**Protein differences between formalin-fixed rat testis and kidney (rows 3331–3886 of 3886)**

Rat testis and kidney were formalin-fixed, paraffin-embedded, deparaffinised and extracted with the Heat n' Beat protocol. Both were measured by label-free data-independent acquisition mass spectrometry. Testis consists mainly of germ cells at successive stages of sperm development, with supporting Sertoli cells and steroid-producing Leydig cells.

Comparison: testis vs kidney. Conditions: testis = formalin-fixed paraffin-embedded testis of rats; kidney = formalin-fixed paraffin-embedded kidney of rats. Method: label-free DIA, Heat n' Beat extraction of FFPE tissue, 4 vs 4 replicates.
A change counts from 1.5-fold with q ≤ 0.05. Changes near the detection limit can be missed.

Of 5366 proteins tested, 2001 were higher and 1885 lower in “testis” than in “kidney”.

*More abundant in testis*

| gene | accession | factor |
| --- | --- | --- |
| Tecr | A0A8I6ALN4 | 1.7× |
| Ik | Q66HG8 | 1.7× |
| Flvcr2 | P60815 | 1.7× |
| Use1 | A0A8I6A1D9 | 1.7× |
| Trappc12 | D3ZE49 | 1.7× |
| Map1s | P0C5W1 | 1.7× |
| Polr2a | A0A8I6ASE2 | 1.7× |
| Dnaja1 | P63036 | 1.7× |
| Dido1 | A0A8I5ZXE0 | 1.7× |
| Eps15 | A0A8I5YC99 | 1.7× |
| Pcolce | Q5RJN2 | 1.7× |
| Nbas | F1M0U5 | 1.7× |
| Huwe1 | P51593 | 1.7× |
| Tpm2 | P58775 | 1.7× |
| Atic | O35567 | 1.7× |
| Rap2a | A0A0G2JTW1 | 1.7× |
| Armc9 | A1A5P5 | 1.7× |
| Stx5 | Q08851 | 1.7× |
| Abhd12 | Q6AYT7 | 1.7× |
| Akap1 | D4A9M6 | 1.7× |
| Atg7 | Q641Y5 | 1.7× |
| Ppp1r12c | A0A0G2K4R1 | 1.7× |
| Naxd | D4AAT7 | 1.7× |
| Ncbp2 | B1WC40 | 1.7× |
| Eif1 | A0A8I6AB39 | 1.7× |
| Psma3 | P18422 | 1.7× |
| Tssc4 | Q5XIB1 | 1.7× |
| Dmap1 | A0A8I6A1B5 | 1.7× |
| Herc2 | A0A0G2JUC9 | 1.7× |
| Sf1 | A0A8I5ZQ56 | 1.7× |
| U2af1 | Q3KR55 | 1.7× |
| Pfkfb4 | P25114 | 1.7× |
| Clasp2 | A0A8I6AMK8 | 1.7× |
| Mettl3 | F7FFC6 | 1.7× |
| Nup35 | Q68FY1 | 1.7× |
| Ppp1r11 | Q6MFY6 | 1.7× |
| Ctdp1 | A0A0G2K0J7 | 1.7× |
| Bbs9 | A0A1B0GWV7 | 1.7× |
| Nudcd1 | A0A8I6AGF4 | 1.7× |
| Eif3g | A0A8I6A906 | 1.7× |
| Zfand6 | Q6DGF4 | 1.7× |
| Iqce | A0A8I6B1N9 | 1.7× |
| Lsm7 | A0A8I5ZMR4 | 1.7× |
| Hdgfl3 | Q923W4 | 1.7× |
| Rabep2 | Q62835 | 1.7× |
| Bag5 | Q5QJC9 | 1.7× |
| Cd59 | P27274 | 1.7× |
| Akap8 | Q63014 | 1.7× |
| Prkar2b | P12369 | 1.7× |
| Synj1 | A0A8I6A4X9 | 1.7× |
| Rwdd1 | Q99ND9 | 1.7× |
| Tnpo1 | A0A8I6AG33 | 1.7× |
| Rbm42 | Q6AXT7 | 1.7× |
| Rab31 | Q6GQP4 | 1.7× |
| Sec11a | P42667 | 1.7× |
| Ftl1l2 | F1M5T1 | 1.7× |
| Xpnpep1 | A0A0G2JV31 | 1.7× |
| Ppp4r3a | A0A8I6ARL9 | 1.7× |
| Thoc3 | B5DEY5 | 1.7× |
| Anp32b | Q9EST6 | 1.7× |
| Nle1 | F7FIP9 | 1.7× |
| Gtpbp1 | D2XV59 | 1.7× |
| Sf3b6 | A0A8I6AFT8 | 1.7× |
| Ywhaz | P63102 | 1.7× |
| Brat1 | A0A8I6A979 | 1.7× |
| Slc1a4 | Q76GL9 | 1.7× |
| Ntmt1 | Q5BJX0 | 1.7× |
| H1f10 | D3ZIX4 | 1.7× |
| Pcbp1 | A0A8I6AH91 | 1.7× |
| Psmb4 | G3V8U9 | 1.7× |
| AC139642.2 | F1M6L8 | 1.7× |
| Hnrnpu | Q6IMY8 | 1.7× |
| Prpf31 | A0A8I6GLQ3 | 1.7× |
| Frg1 | A0A8I5Y7V3 | 1.7× |
| Lpcat3 | Q5FVN0 | 1.6× |
| Faf1 | Q924K2 | 1.6× |
| Vps33b | Q63616 | 1.6× |
| Vcp | P46462 | 1.6× |
| Psmd7 | D4AEH3 | 1.6× |
| Acly | G3V888 | 1.6× |
| Plaa | P54319 | 1.6× |
| Psmc2 | G3V7L6 | 1.6× |
| Psmc4 | Q63570 | 1.6× |
| Dpp8 | A0A8I6A305 | 1.6× |
| Dnajc10 | Q498R3 | 1.6× |
| Eif5b | B2GUV7 | 1.6× |
| Nup214 | D4ACK1 | 1.6× |
| Gpkow | G3V8Z3 | 1.6× |
| Capza1 | B2GUZ5 | 1.6× |
| Cct6b | Q6AYJ7 | 1.6× |
| Fam98a | Q5FWT1 | 1.6× |
| Atg3 | Q6AZ50 | 1.6× |
| Znrf2 | M0RBD9 | 1.6× |
| Eif3f | D4AC36 | 1.6× |
| Cpox | Q3B7D0 | 1.6× |
| Pip5k1a | A0A8I6A5T8 | 1.6× |
| Ten1 | A0A0G2K213 | 1.6× |
| Cog3 | A0A8I6ABS2 | 1.6× |
| Tmpo | A0A8I6AFR4 | 1.6× |
| Tpd52l1 | A0A8I6AAC3 | 1.6× |
| Actr10 | A0A8I6GBD2 | 1.6× |
| Ash2l | D3ZTV7 | 1.6× |
| Vps39 | A0A0G2KA50 | 1.6× |
| Adnp | Q9JKL8 | 1.6× |
| Jpt2l1 | D3ZDL0 | 1.6× |
| Was | G3V9K5 | 1.6× |
| Dnm3 | Q08877 | 1.6× |
| Cnot1 | A0A8I6AG10 | 1.6× |
| Psmc6 | G3V6W6 | 1.6× |
| Phip | F1M3B3 | 1.6× |
| Etf1 | Q5U2Q7 | 1.6× |
| Prpf38a | D3ZGL5 | 1.6× |
| Nck2 | D4A3M8 | 1.6× |
| Tubgcp2 | B2RYP8 | 1.6× |
| Ddhd1 | A0A8I5ZK24 | 1.6× |
| Gmfb | Q63228 | 1.6× |
| Cnot2 | A0A0G2KB82 | 1.6× |
| Rbm39 | A0A8J8XIU8 | 1.6× |
| Fads1 | Q920R3 | 1.6× |
| Ate1 | A0A0G2JX45 | 1.6× |
| Ark2n | A0A8I6GF24 | 1.6× |
| Trappc8 | A0A8I6G9Y3 | 1.6× |
| Rap2b | P61227 | 1.6× |
| Pnn | D3ZAY8 | 1.6× |
| Uba5 | Q5M7A4 | 1.6× |
| Ppp1cb | P62142 | 1.6× |
| Marcks | P30009 | 1.6× |
| Strbp | D3ZDD7 | 1.6× |
| Kif27 | Q7M6Z5 | 1.6× |
| Mcm4 | G3V681 | 1.6× |
| Psmd6 | F7FGV7 | 1.6× |
| Lbr | A0A8I6AEP6 | 1.6× |
| Rrm1 | A0A8I5Y915 | 1.6× |
| Ppp1r10 | O55000 | 1.6× |
| Ankle2 | A0A8I6ANV5 | 1.6× |
| Nmt1 | A0A8I6B635 | 1.6× |
| Cyb5r1 | Q5EB81 | 1.6× |
| Abcb6 | O70595 | 1.6× |
| Psmb7 | Q9JHW0 | 1.6× |
| Bpgm | Q6P6G4 | 1.6× |
| Hypk | A0A8I6A9K9 | 1.6× |
| Atg101 | A0A8L2Q495 | 1.6× |
| Herc4 | Q5PQN1 | 1.6× |
| Memo1 | F1LNE5 | 1.6× |
| Smarce1 | Q56A18 | 1.6× |
| Psmd1 | G3V8B6 | 1.6× |
| Canx | P35565 | 1.6× |
| Itpkb | P42335 | 1.6× |
| Nme1 | Q05982 | 1.6× |
| Get3 | G3V9T7 | 1.6× |
| Gamt | P10868 | 1.6× |
| Usp19 | Q6J1Y9 | 1.6× |
| Becn1 | Q91XJ1 | 1.6× |
| Golga2 | Q62839 | 1.6× |
| Rpp30 | D3ZU51 | 1.6× |
| Map2 | A0A8I6GHK9 | 1.6× |
| Fabp5 | P55053 | 1.6× |
| Polr2h | G3V678 | 1.6× |
| Eif2s1 | P68101 | 1.6× |
| Mt1 | P02803 | 1.6× |
| Hnrnpr | Q566E4 | 1.6× |
| Wdr82 | A0A096MJB3 | 1.6× |
| Glipr2 | A0A8I5ZJ62 | 1.6× |
| Lnpep | P97629 | 1.6× |
| Tubg1 | P83888 | 1.6× |
| Qrich1 | A0A8I6AW46 | 1.6× |
| Col4a1 | F1MA59 | 1.6× |
| Ints3 | D3ZUT9 | 1.6× |
| Ncbp1 | Q56A27 | 1.6× |
| Ilkap | Q9Z1Z6 | 1.6× |
| Rnf40 | Q8CJB9 | 1.6× |
| Psmc5 | P62198 | 1.6× |
| Eml1 | Q4V8C3 | 1.6× |
| Vps37a | A0A8I6GCD4 | 1.6× |
| Pbxip1 | A2VD12 | 1.6× |
| Cul2 | A0A8I6G8I6 | 1.6× |
| Nup37 | A0A0G2K3M4 | 1.6× |
| Hars1 | A0A8J8YFS5 | 1.6× |
| Ube2v1 | D3ZFY8 | 1.6× |
| Rbm25l1 | A0A8I5ZWC8 | 1.6× |
| Psmc1 | P62193 | 1.6× |
| Znf830 | Q3MHS2 | 1.6× |
| Orm1 | P02764 | 1.6× |
| Col14a1 | A0A8I6AK67 | 1.6× |
| Slc33a1 | Q6AYY8 | 1.6× |
| Oxct2a | Q5XIJ9 | 1.6× |
| Dctn1 | A0A8I5ZPT7 | 1.5× |
| Dis3 | F7EPZ4 | 1.5× |
| Zyx | A0A8I6GKY5 | 1.5× |
| Sfpq | Q4KM71 | 1.5× |
| Vamp3 | P63025 | 1.5× |
| Fam98b-ps1 | A0A8I5ZPB4 | 1.5× |
| Tuba1c | Q6AYZ1 | 1.5× |
| Baiap2 | A0A8I6A2M9 | 1.5× |
| Nop2 | D4ACW1 | 1.5× |
| Ptma | P06302 | 1.5× |
| Acat2 | Q5XI22 | 1.5× |
| Rad50 | G3V9X6 | 1.5× |
| Lama2 | A0A0G2JWX2 | 1.5× |
| Dhx15 | D3ZD97 | 1.5× |
| Psmd4 | O88321 | 1.5× |
| Rae1 | Q3SWS8 | 1.5× |
| Selenof | Q923V8 | 1.5× |
| Snrnp27 | A0A8I6ADI8 | 1.5× |
| Fdx1 | P24483 | 1.5× |
| St13 | P50503 | 1.5× |
| Psmd11 | F1LMZ8 | 1.5× |
| Ddx1 | Q641Y8 | 1.5× |
| Cog7 | Q3T1G7 | 1.5× |
| Eif3k | A0A8I5ZX76 | 1.5× |
| Fgl2 | G3V7P2 | 1.5× |
| Cherp | A0A8I5ZN65 | 1.5× |
| Rbm22 | Q4V7D7 | 1.5× |
| Mtmr9 | Q5XIN4 | 1.5× |
| Ube2h | A0A8I6AM36 | 1.5× |
| Cyp4f1 | P33274 | 1.5× |
| Psme3ip1 | F7EUG6 | 1.5× |
| Cog2 | D3ZT01 | 1.5× |
| Pcnp | A0A8I5ZNV8 | 1.5× |
| Eprs1 | A0A8I6GJ92 | 1.5× |
| Rab2a | A0A8I6A522 | 1.5× |
| Lum | P51886 | 1.5× |
| Smarcd2 | O54772 | 1.5× |
| Mtx1 | A0A0G2JU49 | 1.5× |
| Actr1a | P85515 | 1.5× |
| Akt1 | A0A8I5YBI2 | 1.5× |
| Fhl1 | Q9WUH4 | 1.5× |
| Bud31 | O70454 | 1.5× |
| Txnl4a | D3ZSW5 | 1.5× |
| Nup133 | A0A8I6A4B0 | 1.5× |
| Q6LED0 | Q6LED0 | 1.5× |
| Mien1 | A0A8I5ZRY0 | 1.5× |
| Ppid | Q6DGG0 | 1.5× |
| Mboat7 | G3V7N6 | 1.5× |
| Prcp | A0A8I6AN30 | 1.5× |
| Psmd14 | A0A0G2JZJ1 | 1.5× |
| Aldoc | P09117 | 1.5× |
| Pds5a | A4L9P7 | 1.5× |
| Paxx | A0A8I6A089 | 1.5× |
| ENSRNOG00000066971 | A0A8I6AH36 | 1.5× |
| Psmd8 | F1LMQ3 | 1.5× |
| Erlin2 | B5DEH2 | 1.5× |
| Eif3i | B0BNA7 | 1.5× |
| Elp2 | Q496Z0 | 1.5× |
| Prpsap1 | Q63468 | 1.5× |
| Park7 | O88767 | 1.5× |
| Gspt1 | Q6AYD5 | 1.5× |
| Xpot | A0A8I5ZT11 | 1.5× |
| Dhx29 | D3ZHW0 | 1.5× |
| Mtrex | A0A8I5ZN47 | 1.5× |
| Anapc2 | F7EWF8 | 1.5× |
| Rtraf | F7EMB2 | 1.5× |

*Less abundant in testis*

| symbol | accession | factor |
| --- | --- | --- |
| Mrpl2 | Q498T4 | 1.8× |
| Mrps7 | Q5I0K8 | 1.8× |
| Actbl2 | D3ZRN3 | 1.8× |
| Parp12 | D4A3V3 | 1.8× |
| Clint1 | A0A0G2JW94 | 1.8× |
| Mrpl15 | A0A8I6A254 | 1.8× |
| Mov10 | D3ZUC2 | 1.8× |
| Emc1 | D4A994 | 1.8× |
| Iscu | B2RZ79 | 1.8× |
| Rab3a | P63012 | 1.8× |
| Vps50 | A0A8I6GK25 | 1.8× |
| Vps45 | O08700 | 1.8× |
| Pcyox1l | A0A8I6A461 | 1.8× |
| Lamtor1 | Q6P791 | 1.8× |
| Washc1 | B2RYF7 | 1.8× |
| Apoa1 | P04639 | 1.8× |
| Vps13c | A0A8I5ZMR7 | 1.8× |
| Mypn | A0A0G2K046 | 1.8× |
| Tap2 | P36372 | 1.8× |
| Rab22a | A0A0G2K3Z3 | 1.8× |
| Nedd4l | A0A8I6A4L5 | 1.8× |
| Atp1a4 | Q64541 | 1.8× |
| L2hgdh | A0A8I6A287 | 1.8× |
| Lin7a | Q9Z250 | 1.8× |
| Cd47 | P97829 | 1.8× |
| Hexim1 | Q5M9G1 | 1.8× |
| Cd44 | P26051 | 1.8× |
| Inhca | A0A0G2K896 | 1.8× |
| Gmpr2 | Q5FVP6 | 1.8× |
| Ptp4a2 | Q6P9X4 | 1.8× |
| Numb | Q2LC84 | 1.8× |
| ENSRNOG00000066814 | A0A8I5Y9R1 | 1.8× |
| Npepl1 | D4A3E2 | 1.8× |
| Rab5c | B0BNK1 | 1.8× |
| Mrpl13 | Q5XFW4 | 1.8× |
| ENSRNOG00000066942 | A0A8I6A8X0 | 1.8× |
| Serpinf2 | A0A8I6AQI7 | 1.8× |
| Mug1 | D4A6E3 | 1.8× |
| Ahsg | P24090 | 1.8× |
| Magt1 | O35777 | 1.8× |
| Tpm3 | Q63610 | 1.8× |
| Slirp | D4A4W6 | 1.8× |
| Palld | A0A8I5ZQM3 | 1.8× |
| Actg1 | P63259 | 1.8× |
| Rab5a | A0A8I5ZS76 | 1.8× |
| Cox7a2 | P35171 | 1.8× |
| Arid1a | A0A8I6AJE2 | 1.8× |
| Itih2 | A0A8I5ZVC4 | 1.8× |
| Ap1s1 | B5DFI3 | 1.8× |
| Sephs1 | D3ZFY0 | 1.8× |
| Adss | D4AEP0 | 1.8× |
| Hsd17b8 | Q6MGB5 | 1.8× |
| Mrps9 | B0BN68 | 1.8× |
| Ptbp3 | Q9Z118 | 1.8× |
| Myo5c | F1M111 | 1.8× |
| Mia2 | A0A8I5ZSK4 | 1.8× |
| Ythdf3 | A0A8I5ZZS7 | 1.8× |
| Fcho2 | D3ZYR1 | 1.8× |
| ENSRNOG00000065952 | A0A8I6ALW9 | 1.8× |
| Arhgdia | Q5XI73 | 1.8× |
| Ciao3 | Q5BK18 | 1.8× |
| Abi2 | A0A8I5ZLD3 | 1.8× |
| Ifi47 | E9PU10 | 1.8× |
| Gtf3c1 | Q63505 | 1.8× |
| Cdkn2c | Q8R5G4 | 1.8× |
| Mif | P30904 | 1.8× |
| C6 | F1M7F7 | 1.8× |
| Mrpl47 | F7EW23 | 1.8× |
| Myo1b | Q05096 | 1.8× |
| Immt | A0A0G2JVH4 | 1.8× |
| Cggbp1 | D4ADB4 | 1.8× |
| Lars2 | A0A0G2K9E5 | 1.8× |
| Ro60 | D3ZRN5 | 1.8× |
| Lgals3bp | O70513 | 1.8× |
| RMISv2 | RMISv2 | 1.8× |
| Yme1l1 | Q925S8 | 1.8× |
| Bsg | P26453 | 1.7× |
| Gdi2 | P50399 | 1.7× |
| Mrpl9 | Q641X9 | 1.7× |
| Arf6 | P62332 | 1.7× |
| Emc8 | Q5FVL2 | 1.7× |
| Mt-co1 | P05503 | 1.7× |
| Rraga | Q63486 | 1.7× |
| Eno2 | P07323 | 1.7× |
| AABR07009260.1 | D3ZRJ5 | 1.7× |
| Grb2 | P62994 | 1.7× |
| Mrps18b | F6Q5K7 | 1.7× |
| Exoc6 | O54923 | 1.7× |
| Spr | P18297 | 1.7× |
| Mindy1 | Q5BJQ2 | 1.7× |
| Creb1 | P15337 | 1.7× |
| Lmnb2 | D3ZLC1 | 1.7× |
| Nup210 | P11654 | 1.7× |
| Slc30a9 | A0A8I5ZUD8 | 1.7× |
| Irf2bp2 | A0A8I5ZR43 | 1.7× |
| Pfkm | Q52KS1 | 1.7× |
| Maoa | P21396 | 1.7× |
| Dek | Q6AXS3 | 1.7× |
| Mrpl37 | Q6AXT0 | 1.7× |
| Jak1 | A0A8I6AM23 | 1.7× |
| RT-Kit-WR | RT-Kit-WR | 1.7× |
| Mrpl43 | D3ZXF8 | 1.7× |
| Gmpr | F1LRV6 | 1.7× |
| Setd3 | G3V6U9 | 1.7× |
| Pld3 | Q5FVH2 | 1.7× |
| Spg7 | Q7TT47 | 1.7× |
| AABR07061001.1 | A0A0G2K3L5 | 1.7× |
| Cd38 | Q64244 | 1.7× |
| Zfand2b | Q4KLG9 | 1.7× |
| Cdc42 | Q8CFN2 | 1.7× |
| Timm13 | P62076 | 1.7× |
| Pik3c3 | O88763 | 1.7× |
| Ciao1 | Q5M7T1 | 1.7× |
| Ap2m1 | P84092 | 1.7× |
| Mxra8 | A0A0G2KB26 | 1.7× |
| Mrps23 | D3ZIN7 | 1.7× |
| Hsdl1 | Q4V8B7 | 1.7× |
| Commd6 | D4A8E7 | 1.7× |
| RT1-A2 | A0A8J8XB15 | 1.7× |
| Mrpl21 | A0A8I5ZYV7 | 1.7× |
| Itih1 | F7EYX4 | 1.7× |
| Cdh2 | Q9Z1Y3 | 1.7× |
| Csk | P32577 | 1.7× |
| Capza2 | Q3T1K5 | 1.7× |
| Rps2-ps17 | A0A8I5ZSA5 | 1.7× |
| Ppp1r21 | A0A8I5Y721 | 1.7× |
| Exoc1 | A0A0G2K2V5 | 1.7× |
| Mrps30 | A0A8I6AUY4 | 1.7× |
| Erap1 | Q9JJ22 | 1.7× |
| Ubqln4 | D4A3P1 | 1.7× |
| Timm8a | Q9WVA1 | 1.7× |
| Dhrs11 | G3V978 | 1.7× |
| Pm20d2 | D4AAB5 | 1.7× |
| Tp53bp1 | F1M842 | 1.7× |
| Rab3il1 | Q99NH3 | 1.7× |
| Mapk14 | G3V617 | 1.7× |
| Hsc70-ps1 | M0RCB1 | 1.7× |
| Pfn3 | M0RCP6 | 1.7× |
| Abat | P50554 | 1.7× |
| Col12a1 | A0A8I6B493 | 1.7× |
| Ptgfrn | Q62786 | 1.7× |
| Ptpra | Q03348 | 1.7× |
| Ppp1ca | P62138 | 1.7× |
| Fubp3 | A0A8I6ACQ5 | 1.7× |
| Kif1a | F1M4A4 | 1.7× |
| Iars2 | A0A0G2K261 | 1.7× |
| Rps6ka4 | D3ZSB7 | 1.7× |
| Grk2 | P26817 | 1.7× |
| Gyg1 | O08730 | 1.7× |
| Yif1a | A0A0G2K050 | 1.7× |
| Dnai1 | Q5XIL8 | 1.7× |
| Xpnpep3 | B5DEQ3 | 1.7× |
| Vps53 | A0A8I5ZUQ6 | 1.7× |
| Mrpl54 | D3Z9K2 | 1.7× |
| Mat2b | Q5U2R0 | 1.7× |
| Klc1 | P37285 | 1.7× |
| Setd7 | A0A8I6A0F7 | 1.7× |
| Ldha | P04642 | 1.7× |
| Igf2r | A0A8I6AI55 | 1.7× |
| Acad10 | A0A8I6AVL2 | 1.7× |
| Mrps25 | Q4QR80 | 1.7× |
| Dap3 | A0A8I6GLX9 | 1.7× |
| Timm50 | A0A8I6ACU9 | 1.7× |
| Tprkb | G3V805 | 1.7× |
| Anxa5 | P14668 | 1.7× |
| Hacl1 | Q8CHM7 | 1.7× |
| Eml2 | A0A8I6AQQ2 | 1.7× |
| Timm10b | Q9R1B1 | 1.7× |
| Nisch | Q4G017 | 1.7× |
| Ahcyl1 | A0A8L2UQN5 | 1.7× |
| F12 | D3ZTE0 | 1.6× |
| Man2b2 | Q7TP34 | 1.6× |
| Smad3 | P84025 | 1.6× |
| Arfgef1 | D4A631 | 1.6× |
| Phykpl | A0A0G2K1L2 | 1.6× |
| Pip4p2 | Q4V888 | 1.6× |
| Surf1 | Q7TP91 | 1.6× |
| Prkci | F1M7Y5 | 1.6× |
| Minpp1 | O35217 | 1.6× |
| Csrp1 | P47875 | 1.6× |
| Snx3 | Q5U211 | 1.6× |
| Lypla2 | Q9QYL8 | 1.6× |
| Fgf1 | P61149 | 1.6× |
| Mrpl19 | D4A4A9 | 1.6× |
| Tbrg4 | Q5M9G9 | 1.6× |
| Nme4 | A0A8I5ZQX0 | 1.6× |
| Atp2b1 | A0A8I6AD42 | 1.6× |
| Fadd | Q8R2E7 | 1.6× |
| Aktip | Q5FVH4 | 1.6× |
| Adk | A0A0G2K6X9 | 1.6× |
| Mrpl51 | A0A8I5ZUI9 | 1.6× |
| Timm44 | O35094 | 1.6× |
| Pgam1 | P25113 | 1.6× |
| Tmem126a | Q5HZA9 | 1.6× |
| Mrpl22 | P0C2C0 | 1.6× |
| Ndufaf5 | B2GV71 | 1.6× |
| Samm50 | Q6AXV4 | 1.6× |
| Plekha1 | A0A0G2K1A8 | 1.6× |
| Arfgef2 | Q7TSU1 | 1.6× |
| ifitm3 | P26376 | 1.6× |
| Irgm | Q6AYC2 | 1.6× |
| Ehd1 | Q641Z6 | 1.6× |
| Cybc1 | Q6AYA6 | 1.6× |
| Ifitm2 | Q9R175 | 1.6× |
| Cs | A0A8I6GLW2 | 1.6× |
| Cdc42bpb | Q7TT49 | 1.6× |
| Anxa11 | F7FLB7 | 1.6× |
| Eps15l1 | A0A8I6A726 | 1.6× |
| P4hb | P04785 | 1.6× |
| Tradd | D3ZZC5 | 1.6× |
| Vti1b | P58200 | 1.6× |
| Arhgap1 | D4A6C5 | 1.6× |
| Alg5 | A0A8I6GIJ2 | 1.6× |
| Vps4b | A0A8I6GH80 | 1.6× |
| Kng1 | P08934 | 1.6× |
| H2bu1 | M0RBQ5 | 1.6× |
| Chmp5 | Q4QQV8 | 1.6× |
| Arpc1a | Q99PD4 | 1.6× |
| Ufm1 | Q5BJP3 | 1.6× |
| Dhrs1 | A0A8I5ZRF1 | 1.6× |
| Mrpl39 | M0R6J0 | 1.6× |
| Rab8a | P35280 | 1.6× |
| Chmp2a | A0A8I5ZY10 | 1.6× |
| Rabggtb | F1LSM6 | 1.6× |
| Lman1 | A0A0G2JXC1 | 1.6× |
| Gc | Q68FY4 | 1.6× |
| Hspa8-ps23 | A0A8I6AQL9 | 1.6× |
| Epn1 | O88339 | 1.6× |
| Tacc2 | A0A0G2K598 | 1.6× |
| Akr1c9 | P23457 | 1.6× |
| Gphn | Q03555 | 1.6× |
| Cyp20a1 | Q6P7D4 | 1.6× |
| Rbp1 | P02696 | 1.6× |
| C4 | P08649 | 1.6× |
| Colgalt1 | B1H282 | 1.6× |
| Tbc1d9b | A0A8I5ZMR5 | 1.6× |
| Lamtor2 | A0A1B0GWT7 | 1.6× |
| Crlf3 | M0RDG7 | 1.6× |
| Exoc8 | O54924 | 1.6× |
| Fetub | Q9QX79 | 1.6× |
| Tpd52 | A0A8I5ZRF0 | 1.6× |
| Twf1 | Q5RJR2 | 1.6× |
| Erbin | A0A8I5ZWX2 | 1.6× |
| Fech | A0A8I6GEM4 | 1.6× |
| Dnase2 | Q9QZK8 | 1.6× |
| Nufip2 | A0A8I5ZQZ1 | 1.6× |
| Nucb1 | Q63083 | 1.6× |
| Nudt2 | Q6PEC0 | 1.6× |
| Nubp1 | Q5I0L4 | 1.6× |
| Mrps18a | Q6PDU2 | 1.6× |
| Snx1 | Q99N27 | 1.6× |
| Mrps33 | Q0ZFS4 | 1.6× |
| Aarsd1 | Q5XI97 | 1.6× |
| Emd | Q6PCU4 | 1.6× |
| Mtch1 | A0A1W2Q6G8 | 1.6× |
| Spag9 | A0A8I5Y1R0 | 1.6× |
| Hps5 | A0A0G2JWL2 | 1.6× |
| Cisd1 | B0K020 | 1.6× |
| Tapbp | A0A8I5ZLY7 | 1.6× |
| Atp5if1 | Q03344 | 1.6× |
| Rabl6 | D3ZKQ4 | 1.5× |
| Ric8a | Q80ZG1 | 1.5× |
| Map7d1 | A0A8I5ZM56 | 1.5× |
| Tmem30a | A0A0G2JXG3 | 1.5× |
| Coq3 | Q63159 | 1.5× |
| Rmdn2 | Q498D5 | 1.5× |
| Ttgn1 | P19814 | 1.5× |
| Qng1 | F7FM32 | 1.5× |
| Rbbp9 | O88350 | 1.5× |
| Cmpk2 | D3ZC63 | 1.5× |
| Papln | A0A8I5ZRY8 | 1.5× |
| RGD1309362 | F7F0H6 | 1.5× |
| Atg2a | A0A8I6A310 | 1.5× |
| Gimap1 | A0A8I5YC01 | 1.5× |
| Gadd45gip1 | Q5XJW2 | 1.5× |
| Rab5b | A0A8I6AII6 | 1.5× |
| Mrps5 | A0A0G2K591 | 1.5× |
| Ccdc47 | Q5U2X6 | 1.5× |
| Aldh1a1 | P51647 | 1.5× |
| Slc25a1 | P32089 | 1.5× |
| Sec31a | Q9Z2Q1 | 1.5× |
| Rap1b | Q62636 | 1.5× |
| Ankmy2 | A0A0G2K8N6 | 1.5× |
| Paics | P51583 | 1.5× |
| Aldoa | P05065 | 1.5× |
| Vcam1 | P29534 | 1.5× |
| Mbl2 | P08661 | 1.5× |
| Fam241b | B0BMZ1 | 1.5× |
| Klhdc4 | A0A8I5XWU7 | 1.5× |
| Tns3 | A0A8I5ZST1 | 1.5× |
| Itm2b | Q5XIE8 | 1.5× |
| Slc12a9 | Q66HR0 | 1.5× |
| Plekha6 | A0A8I6AKY1 | 1.5× |
| Dbn1 | Q07266 | 1.5× |
| Fis1 | P84817 | 1.5× |
| Pak2 | Q64303 | 1.5× |
| Anp32a | P49911 | 1.5× |
| ProCal | ProCal | 1.5× |
| Coq7 | Q63619 | 1.5× |
| Pdhx | A0A0G2JZH8 | 1.5× |
| Ugp2 | Q4V8I9 | 1.5× |
| Myadm | Q6VBQ5 | 1.5× |
| Nubp2 | Q68FS1 | 1.5× |
| Uqcrh | Q5M9I5 | 1.5× |